PA2815 (Acyl-coenzyme A dehydrogenase), Pseudomonas aeruginosa [Q9I028]

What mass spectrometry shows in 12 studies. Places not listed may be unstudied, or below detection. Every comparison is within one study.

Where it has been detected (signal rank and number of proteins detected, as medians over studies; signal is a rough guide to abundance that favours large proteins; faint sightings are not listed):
cultured cells; #460 of 2800 (9 studies, middle half 320 to 730)
cultured cells (Pseudomonas aeruginosa with Pseudomonas phage WCHPA-P1); #540 of 3400 (1 study)
cultured cells (Pseudomonas aeruginosa with Pseudomonas phage phiKZ); #980 of 3000 (2 studies, 780 to 1200)

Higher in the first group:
hydrogen peroxide (2 h) vs untreated 2 h control — Pseudomonas aeruginosa clinical isolate LESB58 grown in cation-adjusted Mueller-Hinton broth — 1.7x (n=4)
carbenicillin (4 h) vs untreated 4 h control — Pseudomonas aeruginosa clinical isolate LESB58 grown in cation-adjusted Mueller-Hinton broth — 5x (n=4)
hydrogen peroxide (2 h) vs untreated 2 h control — Pseudomonas aeruginosa clinical isolate LESlike1 grown in cation-adjusted Mueller-Hinton broth — 1.5x (n=4)

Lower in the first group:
oxaborole-resistant mutant 10 vs wild type — Pseudomonas aeruginosa cultured in LB medium to early stationary phase — 2.1x (n=4)
oxaborole-resistant mutant 11 vs wild type — Pseudomonas aeruginosa cultured in LB medium to early stationary phase — 1.9x (n=4)

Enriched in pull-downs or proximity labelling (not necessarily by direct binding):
heme probe IW02 vs DMSO — probe-labelled, biotin-enriched proteins from Pseudomonas aeruginosa PAO1 cells — 2.3x (n=4)